# CNOT10 (CCR4-NOT transcription complex subunit 10) in Gallus gallus [Q5ZIW2]

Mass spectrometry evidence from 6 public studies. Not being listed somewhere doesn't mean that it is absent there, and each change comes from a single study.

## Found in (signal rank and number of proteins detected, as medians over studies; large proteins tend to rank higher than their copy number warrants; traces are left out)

- bursa of Fabricius (Gallus gallus with Reticuloendotheliosis virus) [no. 1600 of 5600 (1 study)]
- DT40 cells [no. 1800 of 5100 (2 studies, 1400 to 2300)]
- chondrogenic micromass culture [no. 3100 of 5900 (1 study)]
- brain [no. 3300 of 6300 (1 study)]
- midbrain [no. 3200 of 5800 (1 study)]